# Small molecules detected in negative ion mode in Corydalis yanhusuo son bulbs during the expansion period

Corydalis yanhusuo is a herbaceous plant whose underground bulbs are a traditional Chinese medicine. The bulbs are valued for their benzylisoquinoline alkaloids, such as tetrahydropalmatine. Son bulbs grow from axillary buds on horizontal rhizomes. Here, field-grown son bulbs were collected in early April while still expanding, freeze-dried, extracted in 70% methanol and profiled by widely targeted LC-MS/MS in negative ion mode.

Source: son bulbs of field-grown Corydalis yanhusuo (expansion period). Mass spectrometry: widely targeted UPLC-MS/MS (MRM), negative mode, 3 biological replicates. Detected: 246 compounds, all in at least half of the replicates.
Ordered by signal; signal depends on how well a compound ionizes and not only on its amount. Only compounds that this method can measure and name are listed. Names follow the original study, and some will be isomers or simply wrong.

1. Linoleic acid
2. Stearic acid
3. gamma-Linolenic acid
4. Malic acid
5. Methylmalonic acid (tentative)
6. Succinic acid (tentative)
7. Elaidic acid
8. Citric acid (tentative)
9. N-Acetylornithine
10. 2-Deoxyribose 1-phosphate (tentative)
11. Aspartic acid
12. Isocitric acid (tentative)
13. Glucose 6-phosphate (tentative)
14. Glucose 1-phosphate (tentative)
15. Myristic acid
16. Sedoheptulose 7-phosphate
17. Vaccenic acid
18. Petroselinic acid
19. alpha-Linolenic acid
20. UDP-glucose
21. 2,3-Dihydroxy-3-methylbutanoic acid
22. 3-Hydroxy-3-methylglutaric acid
23. Fructose 6-phosphate (tentative)
24. Fumaric acid
25. Cannabisin D
26. Galactinol
27. 3-Methylaspartic acid
28. Tryptophan
29. Xylonic acid
30. Azelaic acid
31. N-Acetylasparagine
32. N-Feruloyloctopamine
33. Isomaltulose (tentative)
34. Gluconic acid
35. Maltose (tentative)
36. 1-O-Gentisoyl glucoside (tentative)
37. Di-O-glucosylquinic acid
38. Lactobiose (tentative)
39. FA 17:1
40. Sucrose (tentative)
41. UDP-xylose
42. Iminodiacetic acid
43. Phenylacetic acid (tentative)
44. 4'-Hydroxyacetophenone (tentative)
45. Galactaric acid (tentative)
46. Glucaric acid (tentative)
47. Vanillin
48. Aminomalonic acid
49. Melibiose
50. Fructose (tentative)
51. Glucose (tentative)
52. Trehalose (tentative)
53. 2-Isopropylmalic acid (tentative)
54. 3-Isopropylmalic acid (tentative)
55. N-(4-O-Glucosyl-E-feruloyl)tyramine
56. Anthranilate-1-O-sophoroside
57. Osmanthuside H (tentative)
58. 2alpha,3alpha,23-Trihydroxyolean-12-en-28-oic acid
59. Feruloylmalic acid
60. 2-Oxoglutaric acid
61. Darendoside A (tentative)
62. Dehydroascorbic acid
63. Glucose 1,6-bisphosphate
64. Methylsuccinic acid (tentative)
65. Adipic acid (tentative)
66. Glutaric acid (tentative)
67. 2-Deoxyribose 5-phosphate (tentative)
68. 3-Hydroxyisovaleric acid
69. N-Acetylglutamic acid
70. NADP+
71. ADP
72. Sedoheptulose
73. 2-(3,4-Dihydroxyphenyl)ethanediol 1-O-glucoside (tentative)
74. Quinic acid
75. 2,2-Dimethylsuccinic acid
76. Glutathione disulfide
77. Koaburaside (tentative)
78. Roseoside
79. Threonic acid
80. 2-Hydroxyhexadecanoic acid
81. Inositol
82. Glycerophosphoinositol
83. Xanthosine
84. 4-Hydroxybenzoic acid (tentative)
85. 3-Methylmalic acid
86. Tachioside
87. Fructose 1,6-bisphosphate
88. 4-Hydroxybenzaldehyde
89. 3-Hydroxybutyric acid
90. Gingerglycolipid B
91. Salicylic acid 2-O-glucoside (tentative)
92. Ribulose 5-phosphate
93. Malonic acid
94. Undecanoic acid
95. Benzyl primeveroside (tentative)
96. 9,10,13-Trihydroxy-11-octadecenoic acid
97. 2-Methylglutaric acid (tentative)
98. Salicylic acid
99. Eucommiol
100. 7,8-DiHODE
101. 13-HpODE
102. FA 15:1
103. Pentadecanoic acid
104. 1-O-Sinapoylglucose
105. FA 20:2
106. 3-Hydroxyoctadecanoic acid
107. Phosphoethanolamine
108. Dehydroabietic acid
109. 2,5-Dihydroxybenzaldehyde (tentative)
110. Ferulic acid
111. Citramalic acid
112. Protocatechualdehyde
113. UDP
114. UDP-N-acetylglucosamine
115. cGMP
116. N-Acetyltryptophan
117. N-Acetylthreonine
118. N-Acetylaspartic acid
119. 2alpha,3alpha,19alpha,23-Tetrahydroxy-12-ursen-28-oic acid
120. Gingerglycolipid A
121. N-Acetylglucosamine 1-phosphate
122. 6-O-Caffeoylglucose (tentative)
123. N-Acetylmethionine
124. 1-O-Caffeoylglucose (tentative)
125. 13-HpOTrE
126. 2-Propylsuccinic acid (tentative)
127. Benzyl-(2''''-O-xylosyl)glucoside (tentative)
128. N-Acetylphenylalanine
129. Syringaldehyde
130. 3-Guanidinopropionic acid
131. Picolinic acid
132. Crepenynic acid
133. Cynarin
134. 3-Hydroxybenzoic acid
135. Ayapin
136. Lauric acid
137. Melezitose O-rhamnoside
138. 9-HODE
139. 4-Hydroxyglutamic acid
140. 5-Acetamidopentanoic acid
141. 9-HpODE
142. Pantetheine
143. 13-HODE
144. Pimelic acid (tentative)
145. Pimaric acid
146. Tridecanedioic acid
147. Abscisic acid
148. Glucuronic acid
149. Erythrose 4-phosphate
150. 2-Hydroxy-9,12,15-octadecatrienoic acid
151. 1-Octadecanol
152. Suberic acid
153. Trehalose 6-phosphate
154. 2-Acetyl-2-hydroxybutanoic acid
155. Cyclic AMP
156. Itaconic acid
157. 1-O-Galloylglucose
158. UMP
159. Galacturonic acid
160. Ribitol
161. Sinapaldehyde
162. Quercetin 3-O-robinobioside (tentative)
163. Rutin (tentative)
164. N-Acetylglutamine
165. Salidroside
166. Uridine
167. Arabinono-1,4-lactone
168. 3-Ureidopropionic acid
169. 9,10-EpOME
170. Canthoside A
171. Palmitic acid
172. 2-Hydroxyisocaproic acid (tentative)
173. Sorbitol 6-phosphate
174. Melezitose
175. Panose
176. 4-Hydroxy-2-oxopentanoic acid (tentative)
177. Glucosyringic acid
178. Maslinic acid (tentative)
179. Corosolic acid (tentative)
180. 8-Hydroxyguanosine
181. Isoxanthopterin
182. 2,3-Dihydroxy-12-ursen-28-oic acid (tentative)
183. 12,13-DiHOME
184. Tartaric acid
185. Dimethylmalonic acid (tentative)
186. Uracil
187. Vanilloylcaffeoyltartaric acid
188. Ricinoleic acid
189. 1-Eicosanol
190. 2alpha,3alpha-Dihydroxyursolic acid (tentative)
191. 4-Hydroxy-2-oxoglutaric acid
192. FA 18:2
193. Pinitol
194. p-Coumaroylmalic acid
195. Galactitol (tentative)
196. Indole-3-carboxylic acid
197. Ursolic acid (tentative)
198. Hexadecanedioic acid
199. (23S)-3beta-Hydroxydammara-21-oic acid 21,23-lactone (tentative)
200. Mangiferolic acid (tentative)
201. Isomangiferolic acid (tentative)
202. Dihydrochalcone-4'-O-glucoside
203. Erythronolactone
204. Arabinose
205. 12,13-EpOME
206. 1-O-Feruloylglucose
207. Ribose
208. Rotundic acid (tentative)
209. Ethylmalonic acid
210. Glucosamine 1-phosphate
211. Sorbitol
212. 5,8-DiHODE
213. 2-Hydroxyoctadecanoic acid
214. 3,4-Dimethoxycinnamic acid
215. 3-Epiursolic acid (tentative)
216. Arbutin
217. 9,10,11-Trihydroxy-12-octadecenoic acid
218. Cryptochlorogenic acid (tentative)
219. Phlorizin
220. Cysteine
221. p-Coumaric acid 4-O-glucoside (tentative)
222. Gallocatechin 3-O-gallate (tentative)
223. 9-HpOTrE
224. Tricin-7-O-saccharic acid
225. 9-Oxononanoic acid
226. Alanyl-alanine
227. Soyasapogenol E (tentative)
228. Oleuropeic acid
229. Xylitol
230. Sarcosine
231. Mannitol (tentative)
232. 24,30-Dihydroxy-12(13)-enolupinol (tentative)
233. Betulinic acid (tentative)
234. Epigallocatechin gallate (tentative)
235. 9,10-Dihydroxy-12,13-epoxyoctadecanoic acid
236. Behenic acid
237. Pomolic acid (tentative)
238. Arachidonic acid
239. Kaempferol 3-O-glucuronide (tentative)
240. 5'-Methoxymatairesinoside
241. Chlorogenic acid (tentative)
242. Tetrahydroxyflavone-7-O-glucuronide (tentative)
243. Vaticanol A
244. 5'-Methoxyisolariciresinol 9-O-glucoside
245. Jasmonoyl-isoleucine
246. Emodin

Free fatty acids (linoleic, stearic, gamma-linolenic) and organic acids of central metabolism (malic, succinic, citric, isocitric) lead the list, followed by sugar phosphates and UDP-sugars. Signal in this kind of targeted assay depends strongly on how well each compound ionizes, so the order is only a rough guide to abundance. The benzylisoquinoline alkaloids that characterize the plant ionize mainly in positive mode and are largely outside this panel.